Mouse B-ALL with heterozygous IL7R gain-of-function mutation versus normal bone marrow pro/pre-B cells (1 to 326 of 653)

Mice carrying one copy of a leukemia-associated activating insertion in Il7r exon 6, expressed in lymphoid cells, develop precursor B-cell acute lymphoblastic leukemia after a variable latency. The mutant receptor signals constitutively through JAK/STAT5 and PI3K/mTOR. Leukemic cells sorted from bone marrow as CD19-positive, IgM- and IgD-negative were compared with normal pro/pre-B precursors from control mice.

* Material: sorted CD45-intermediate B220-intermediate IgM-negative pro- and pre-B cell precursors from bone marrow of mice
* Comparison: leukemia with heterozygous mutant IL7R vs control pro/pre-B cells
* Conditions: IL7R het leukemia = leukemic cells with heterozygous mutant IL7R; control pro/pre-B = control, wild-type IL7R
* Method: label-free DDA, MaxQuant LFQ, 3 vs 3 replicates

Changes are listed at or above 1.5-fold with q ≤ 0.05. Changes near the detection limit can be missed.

Of 4059 proteins tested, 381 were higher and 272 lower in “IL7R het leukemia” than in “control pro/pre-B”.

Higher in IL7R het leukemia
* Enpep: 61×
* Gbp2: 32×
* Alpl: 26×
* Gimap4: 18×
* Ifi30: 17×
* Cyp4f3: 15×
* Gbp3: 14×
* Txnrd3: 13×
* Stxbp1: 10×
* Gbp5: 7.2×
* Gsr: 7×
* Hk2: 6.5×
* Cybb: 5.2×
* Gvin1: 5.1×
* Ngly1: 5.1×
* Polr1a: 4.8×
* Cyp51a1: 4.8×
* Ankrd52: 4.7×
* Tnfaip8l2: 4.5×
* Hspa1b/Hspa1a: 4.4×
* Capn2: 4.4×
* Cyfip1: 4.3×
* Spata13: 4.3×
* Golph3: 3.9×
* Cisd1: 3.8×
* Ca2: 3.6×
* Pon3: 3.6×
* Cobll1: 3.6×
* Slc38a2: 3.6×
* Irf5: 3.4×
* Gga2: 3.4×
* Prdx5: 3.3×
* Fabp5: 3.3×
* Tubb2b/Tubb2a: 3.2×
* Eif1a: 3.2×
* Cd19: 3.2×
* Kcmf1: 3.2×
* Utp4: 3.1×
* Itgal: 3.1×
* S100a11: 3.1×
* Cpne2: 3.1×
* Pnp: 3×
* E2f4: 3×
* Bst1: 2.9×
* Gfra2: 2.9×
* Ublcp1: 2.9×
* Ppp1cc: 2.8×
* Npc2: 2.8×
* Cat: 2.8×
* Itpr1: 2.7×
* Fcgr2: 2.7×
* Hmgcs1: 2.7×
* Mzb1: 2.7×
* Bcap29: 2.7×
* Igll1: 2.6×
* Noc3l: 2.6×
* Clip1: 2.6×
* Ipo8: 2.6×
* Cd74: 2.6×
* Bcat1: 2.6×
* Nle1: 2.5×
* Mtap: 2.5×
* Acsf2: 2.5×
* Ripor2: 2.5×
* Macf1: 2.5×
* Ube2j1: 2.5×
* Rplp1: 2.5×
* Sdhaf2: 2.5×
* Slc25a20: 2.5×
* Lxn: 2.4×
* Psph: 2.4×
* Nucb2: 2.4×
* Steap3: 2.4×
* Syne2: 2.4×
* Bcl11a: 2.4×
* Pdcd4: 2.4×
* Cotl1: 2.4×
* Pdlim2: 2.3×
* Kyat3: 2.3×
* Ppp4r3b: 2.3×
* Rras2: 2.3×
* Msto1: 2.3×
* Plec: 2.3×
* Pde2a: 2.2×
* Hsd17b12: 2.2×
* Rfk: 2.2×
* Ftsj3: 2.2×
* Panx1: 2.2×
* Srek1: 2.2×
* Capg: 2.2×
* Bin1: 2.2×
* Ube2d3/Ube2d2: 2.2×
* Snrpe: 2.2×
* Lrrc8c: 2.2×
* Evl: 2.2×
* Uhrf2: 2.2×
* Surf4: 2.1×
* Ostf1: 2.1×
* Pfkp: 2.1×
* Grap2: 2.1×
* Aacs: 2.1×
* Rpl22l1: 2.1×
* Sting1: 2.1×
* Cebpz: 2.1×
* Gnl3: 2.1×
* Rasgrp2: 2.1×
* Mvp: 2.1×
* Rbm3: 2.1×
* Pdcd11: 2.1×
* Rpf2: 2.1×
* S100a13: 2.1×
* Nip7: 2.1×
* Noc2l: 2.1×
* Ltn1: 2.1×
* Wdr75: 2.1×
* Rpl27a: 2×
* Arl5c: 2×
* Nifk: 2×
* Slc25a13: 2×
* Itgb1bp1: 2×
* Cd79a: 2×
* Slc25a1: 2×
* Capns1: 2×
* Map3k5: 2×
* Bid: 2×
* Utp20: 2×
* Sorcs2: 2×
* Wdr12: 2×
* Gnpnat1: 2×
* Nedd4l: 2×
* Pwp2: 2×
* Polr1d: 2×
* Rrs1: 2×
* Pgm1: 2×
* Abhd12: 2×
* Soat1: 1.9×
* Entpd1: 1.9×
* Xpot: 1.9×
* Polr1c: 1.9×
* Btf3: 1.9×
* Cdipt: 1.9×
* Tbc1d10c: 1.9×
* Trappc5: 1.9×
* Rpl32: 1.9×

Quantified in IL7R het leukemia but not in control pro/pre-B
* Myh14: 3/3 replicates
* Tubb3: 3/3 replicates
* S100a6: 3/3 replicates
* Sil1: 3/3 replicates
* Atp5mk: 3/3 replicates
* Rbp1: 3/3 replicates
* Tmem119: 3/3 replicates
* Mtatp8: 3/3 replicates
* Clgn: 3/3 replicates
* Prmt7: 3/3 replicates
* Tbc1d4: 3/3 replicates
* Nudt3: 3/3 replicates
* Fgd2: 3/3 replicates
* Asns: 3/3 replicates
* Myh10: 3/3 replicates
* Nmt2: 3/3 replicates
* Acbd6: 3/3 replicates
* Pld4: 3/3 replicates
* Tmem254: 3/3 replicates
* Arrb2: 3/3 replicates
* Cers2: 3/3 replicates
* Plp2: 3/3 replicates
* Rps6ka1: 3/3 replicates
* Cst3: 3/3 replicates
* Osbpl1a: 3/3 replicates
* Rabggta: 3/3 replicates
* Ipmk: 3/3 replicates
* Slc7a1: 3/3 replicates
* Ghitm: 3/3 replicates
* Sgk3: 3/3 replicates

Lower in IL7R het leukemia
* H1-2: 12×
* Ighm: 10×
* Myl4: 7.7×
* Hspa2: 5.6×
* Med6: 5.5×
* H2-Ab1: 4.9×
* Neil1: 4.5×
* Adss1: 4.5×
* Pycard: 4.2×
* Gsn: 4.1×
* Stk26: 3.9×
* Cpm: 3.7×
* Fn1: 3.6×
* Bach2: 3.6×
* Rnf213: 3.5×
* Nr3c1: 3.5×
* Ehd4: 3.2×
* Swap70: 3.2×
* Cnp: 3.1×
* Msh3: 3.1×
* Nnt: 3.1×
* Dok3: 2.9×
* Ddah2: 2.8×
* Adgre5: 2.8×
* H1-1: 2.8×
* Icam2: 2.7×
* Pafah1b3: 2.7×
* Arhgap17: 2.7×
* Marcks: 2.6×
* Cdkn1b: 2.6×
* Hspa4l: 2.6×
* Tma7: 2.5×
* Pcyt1a/Pcyt1b: 2.5×
* Hist1h2bp/H2bc12/H2bc4/…: 2.5×
* H1-3: 2.4×
* Otub2: 2.4×
* Rad51ap1: 2.3×
* Zeb2: 2.3×
* Lactb: 2.3×
* Eci1: 2.3×
* Nadk2: 2.3×
* Cbr1: 2.3×
* Htra2: 2.2×
* Pik3ap1: 2.2×
* Hvcn1: 2.2×
* Lig4: 2.2×
* Lmnb2: 2.2×
* Ltf: 2.2×
* Thop1: 2.2×
* Rps28: 2.2×
* Adam10: 2.2×
* Slc44a2: 2.2×
* Cpne3: 2.2×
* Mki67: 2.1×
* Lmna: 2.1×
* Sirt7: 2.1×
* Sacs: 2.1×
* Auh: 2.1×
* Snx4: 2.1×
* Tcf3: 2.1×
* Nme3: 2.1×
* Cd44: 2.1×
* Pgm2l1: 2×
* Ass1: 2×
* Sp3: 2×
* Sp100: 2×
* Cand2: 2×
* Kdm1b: 2×
* Incenp: 2×
* Myb: 2×
* H2az2/H2az1: 2×
* Pxn: 2×
* Phf2: 2×
* Selenbp1/Selenbp2: 2×
* Cd93: 2×
* Bcl7a: 2×
* H4c1: 2×
* Pyhin1/Ifi214: 2×
* H1-4: 2×
* Nfatc2ip: 2×
* Selenoh: 2×
* Spg21: 2×
* Slamf7: 2×
* Hmga1: 1.9×
* Rbmx: 1.9×
* Dgkz: 1.9×
* Arhgap18: 1.9×
* Irag2: 1.9×
* Thap11: 1.9×
* Anxa1: 1.9×
* Prep: 1.9×
* Mars2: 1.9×
* Mdh1: 1.9×
* Ikzf1: 1.9×
* Plekhf2: 1.9×
* Plcl2: 1.9×
* Dnajc9: 1.9×
* Nit1: 1.9×
* Arhgap27: 1.9×
* Nfya: 1.8×
* Fxn: 1.8×
* Ranbp9: 1.8×
* Cdca8: 1.8×
* Fdxr: 1.8×
* Rnf169: 1.8×
* Rnaset2b/Rnaset2a: 1.8×
* Atp2a3: 1.8×
* Snap29: 1.8×
* Marcksl1: 1.8×
* Arid3a: 1.8×
* Stmn1: 1.8×
* Pgp: 1.8×
* Rbm38/Rbm24: 1.8×
* Gins3: 1.8×
* Epb41l2: 1.8×
* Tmpo: 1.8×
* Usf1: 1.8×
* H1-0: 1.8×
* Plekha2: 1.8×
* Pold3: 1.8×
* Atp5mf: 1.8×
* Kifc1: 1.8×
* Esyt2: 1.8×
* Dbi: 1.7×
* Q80X32 – UPF0461 protein C5orf24 homolog: 1.7×
* Pole3: 1.7×
* Cmpk2: 1.7×
* Rps6ka3: 1.7×
* Cdk8: 1.7×
* Slamf6: 1.7×
* Rab27a: 1.7×
* Hibch: 1.7×
* Sp2: 1.7×
* Rigi: 1.7×
* Fanci: 1.7×
* Gpx4: 1.7×
* Srsf4: 1.7×
* Rfc5: 1.7×
* Suv39h1: 1.7×
* Fam50a: 1.7×
* Tmem263: 1.7×
* Cep43: 1.7×
* Camk1d: 1.7×

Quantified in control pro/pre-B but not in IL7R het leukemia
* H2-Aa: 3/3 replicates
* Dntt: 3/3 replicates
* Plxnb2: 3/3 replicates
* Chmp1b1/Chmp1b2: 3/3 replicates
* Ubash3a: 3/3 replicates
* Uaca: 3/3 replicates
* Cd1d1/Cd1d2: 3/3 replicates
* Nkap: 3/3 replicates
* Ms4a1: 3/3 replicates

Leukemic cells show higher Enpep (the BP-1 early-B antigen) and several interferon-inducible GTPases (Gbp2, Gbp3, Gbp5, Gvin1), along with hexokinase-2 and NADPH oxidase 2. Terminal deoxynucleotidyl transferase (Dntt), MHC class II (H2-Aa) and CD20 were not detected in the leukemias, and IgM heavy chain is much lower. This fits the IgM-negative sorting of leukemic cells against a control pool that spans all pro/pre-B stages. Each leukemia is an independent clonal tumour, so some differences may reflect stage of arrest rather than the mutation itself.